Bacteroides thetaiotaomicron rplA – Large ribosomal subunit protein uL1

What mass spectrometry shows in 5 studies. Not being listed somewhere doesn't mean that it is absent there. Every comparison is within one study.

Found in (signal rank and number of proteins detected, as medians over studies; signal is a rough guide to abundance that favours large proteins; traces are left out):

  cultured cells (Bacteroides thetaiotaomicron with Agathobacter rectalis) — #13 of 2000 (1 study)
  cultured cells — #84 of 1900 (4 studies, 10 to 260)

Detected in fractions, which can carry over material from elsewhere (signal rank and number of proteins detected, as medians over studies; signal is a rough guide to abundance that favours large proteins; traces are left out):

  cultured cells, membranes — #59 of 3200 (1 study)